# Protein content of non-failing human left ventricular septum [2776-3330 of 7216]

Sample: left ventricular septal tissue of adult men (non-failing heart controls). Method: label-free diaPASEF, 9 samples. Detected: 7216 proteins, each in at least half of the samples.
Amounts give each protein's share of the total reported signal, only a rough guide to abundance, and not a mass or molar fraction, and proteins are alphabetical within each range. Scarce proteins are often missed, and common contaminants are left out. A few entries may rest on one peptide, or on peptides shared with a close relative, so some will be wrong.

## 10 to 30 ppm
  AARS1
  ABCC1
  ABCD1
  ABCF2
  ABHD2
  ABLIM2
  ABR
  ABRAXAS2
  ACAD11
  ACAT2
  ACBD3
  ACP6
  ADA
  ADAM10
  ADAMTSL4
  ADGRF5
  ADO
  AEBP1
  AGFG1
  AGO4
  AGPAT1
  AGPAT2
  AGPAT3
  AGTRAP
  AIG1
  AKR1C3
  AKT1
  AKT2
  ALDH18A1
  ALG11
  ALYREF
  AMT
  ANO6
  ANP32E
  AP1G1
  AP1S2
  APOC1
  APOC2
  APPL2
  AQP1
  ARF5
  ARFGEF1
  ARHGAP10
  ARHGEF6
  ARL1
  ARL15
  ARL2
  ARMC10
  ARPIN
  AS3MT
  ATG16L1
  ATG4B
  ATG7
  ATL2
  ATP1B3
  ATP6AP1
  ATP6V0A1
  ATP6V1C1
  ATP6V1H
  ATXN2
  AURKAIP1
  BAG5
  BAX
  BNIP1
  BPNT2
  BUB3
  C1QB
  C1S
  C8orf33
  CAB39L
  CAMK2G
  CAPRIN1
  CARD19
  CARS1
  CASP3
  CCAR2
  CCDC22
  CCDC25
  CCDC90B
  CD14
  CD40LG
  CD55
  CDC37L1
  CDC42EP1
  CDC42EP2
  CDIP1
  CDK18
  CDKN2C
  CDV3
  CELF1
  CELF2
  CFHR2
  CHMP2A
  CLPP
  CLPX
  CLTA
  CMAS
  CMC1
  CNPY2
  CNPY3
  COBL
  COG4
  COL28A1
  COMMD10
  COMMD3
  COMMD4
  CORO1A
  COTL1
  CPSF6
  CRIP1
  CSNK2A2
  CTBP1
  CTSA
  CTSH
  CUL3
  DAPK3
  DCAF6
  DCAF7
  DDRGK1
  DENND3
  DERL1
  DHX36
  DIAPH1
  DIAPH2
  DIP2B
  DLG1
  DNAH11
  DNAJB5
  DNAJB6
  DNAJC13
  DNAJC3
  DOK7
  DPH3
  DPY19L1
  DRG1
  DRG2
  DYNLT1
  DYNLT3
  ECM1
  EFEMP2
  EFNB1
  EFTUD2
  EGLN1
  EIF2AK2
  EIF2B1
  EIF4E3
  EIF4G3
  EIPR1
  ELOB
  ELP1
  ELP3
  EMILIN1
  ENPP7
  EPB41L3
  ERI3
  ETFRF1
  EXOC1
  EXOC2
  EXOC8
  FAM114A2
  FAM3C
  FAM98B
  FASTKD3
  FAU
  FCSK
  FDX2
  FHL3
  FHOD3
  FNTB
  FOXRED1
  FSD2
  FTO
  FUBP3
  FYCO1
  FYTTD1
  G6PD
  GABARAPL1
  GABARAPL2
  GALT
  GBF1
  GCC2
  GDE1
  GET4
  GFUS
  GGT5
  GIT1
  GLYR1
  GMPR2
  GMPS
  GNAI3
  GNAO1
  GNG3
  GNPAT
  GNPDA2
  GNS
  GOLGA4
  GOSR2
  GPR82
  GRSF1
  GSDMD
  GSK3A
  GTF3C3
  GUCY1A1
  GUCY1B1
  GUF1
  HABP2
  HACD1
  HCFC1
  HDAC1
  HECTD1
  HLA-DRB1
  HNRNPF
  HRAS
  HSCB
  HSD17B11
  HTATSF1
  HYCC1
  HYI
  ICE2
  IFT27
  IGHV3-64D
  IGKV1D-33/IGKV1-33
  IGLV1-51
  IGLV2-11
  IGLV3-21
  INPPL1
  INSR
  IPO9
  IRF6
  IRGQ
  ISCA1
  ISCU
  ISLR2
  ITPR2
  ITSN2
  JAM3
  JMJD7
  JTB
  KCTD10
  KCTD21
  KIDINS220
  KLC1
  KLC2
  LANCL2
  LARP1
  LGALS8
  LIMD1
  LIPE
  LMNB1
  LMOD1
  LMOD3
  LPCAT3
  LPIN1
  LRRC14B
  LRRC39
  LRRC9
  LSM1
  LSM6
  LSM8
  LTC4S
  M6PR
  MACROH2A2
  MAGOHB
  MAP1S
  MAP2K3
  MAP2K5
  MAP4K3
  MAPDA
  MAPK8IP3
  MASP1
  MECP2
  METTL26
  MFAP4
  MIA3
  MICAL3
  MKNK1
  MKRN2
  MMP15
  MMP24OS
  MOB2
  MRC1
  MRI1
  MRPL10
  MRPL23
  MRPL27
  MRPL42
  MRPL44
  MRPL53
  MRPS18A
  MRPS18C
  MRPS24
  MRPS25
  MRPS26
  MRPS30
  MSRA
  MTFP1
  MTHFD2L
  MTHFS
  MTM1
  MTMR9
  MTUS2
  MTX3
  MUSTN1
  MYG1
  MYH4
  MYO1A
  NAA10
  NAA25
  NAA50
  NCKAP1
  NCSTN
  NECAP1
  NFIB
  NGLY1
  NHERF1
  NOSTRIN
  NRDC
  NRM
  NT5C1A
  NT5E
  NTMT1
  NUBP2
  NUDCD1
  NUDCD3
  NUDT16L1
  NUDT3
  NUMA1
  NUP85
  OAT
  OGFOD1
  OLFML1
  OSTF1
  OTULIN
  PAFAH1B3
  PALS1
  PARL
  PC
  PCBP3
  PCDH1
  PCOLCE
  PCTP
  PDCL3
  PDE12
  PDE6D
  PEX11B
  PEX14
  PFAS
  PFDN5
  PHLDB2
  PIK3R1
  PIP4K2B
  PLCXD3
  PLEKHA6
  PLEKHA7
  PLIN1
  PLOD1
  PLPP7
  PLTP
  PML
  PMM2
  PNPLA8
  POFUT1
  POLR2M
  POMGNT2
  PON2
  PPFIBP2
  PPIH
  PPM1H
  PPP1R14A
  PPP1R14C
  PPP1R3A
  PPP3CA
  PPP3CC
  PPP3R2
  PPP6C
  PPTC7
  PPWD1
  PRCP
  PREPL
  PRKAA1
  PRRC1
  PSMB8
  PSME3IP1
  PTK2
  PTPN1
  PTPRD
  PVR
  PXDN
  PYM1
  PYURF
  RAB22A
  RAB32
  RAB3A
  RAB3GAP2
  RAB3IP
  RABGGTB
  RABL3
  RABL6
  RAD21
  RAD23A
  RAF1
  RALBP1
  RANBP2
  RANGAP1
  RASIP1
  RBBP7
  RBM20
  RBM3
  RBM39
  RBM4B
  RBPMS2
  RBX1
  RCAN1
  REM1
  RETSAT
  RFTN1
  RMDN2
  RMND1
  RNF114
  ROCK1
  RPA2
  RPA3
  RPL10
  RPL32
  RPL34
  RPL37A
  RPL38
  RPRD1B
  RPTOR
  SAE1
  SAFB
  SAP18
  SAR1B
  SART3
  SCAMP2
  SCAMP3
  SCPEP1
  SCRN3
  SCYL2
  SEC24B
  SEC61B
  SEC63
  SELENOP
  SEMA3C
  SEMA4B
  SEPTIN5
  SERPINA4
  SETD3
  SF3A1
  SGCE
  SH3BGRL2
  SH3GL2
  SKIC2
  SLC12A7
  SLC20A2
  SLC25A18
  SLC30A1
  SLC38A2
  SLC4A1
  SMAD2
  SMC3
  SMTN
  SMU1
  SMYD5
  SNAP23
  SNRPA1
  SNRPB2
  SNRPD1
  SNU13
  SNX17
  SNX27
  SORT1
  SPAG9
  SPARC
  SPON1
  SPRYD3
  SRFBP1
  SRP54
  SRP72
  SRSF2
  STAT5A
  STEAP4
  STK38L
  STRIP2
  STX4
  SUMO2
  SVIP
  SWAP70
  SYNE1
  SYNGR2
  SYNJ2BP
  TAF15
  TBC1D24
  TBC1D9B
  TBCD
  TEFM
  THBS1
  THNSL1
  THRAP3
  TIA1
  TIGAR
  TIGD1
  TIMM10B
  TIMM17B
  TIPRL
  TLCD4
  TM9SF3
  TMEM123
  TMEM30A
  TMEM70
  TMPO
  TNC
  TNNI3K
  TNS2
  TOMM22
  TOMM7
  TOP2B
  TPD52L1
  TPMT
  TRA2B
  TRAPPC11
  TRAPPC12
  TRAPPC4
  TRIML2
  TRIQK
  TSC22D4
  TSN
  TSNAX
  TTC1
  TTC7B
  TXLNA
  TXNDC12
  TXNIP
  TYMP
  UAP1L1
  UBA2
  UBE2F
  UBE4A
  UFSP2
  UNC80
  URM1
  USP15
  USP24
  USP28
  VPS33A
  VPS33B
  VPS45
  VPS50
  WASHC4
  WDR44
  YAP1
  YKT6
  ZBTB8OS
  ZNF622
  ZNF638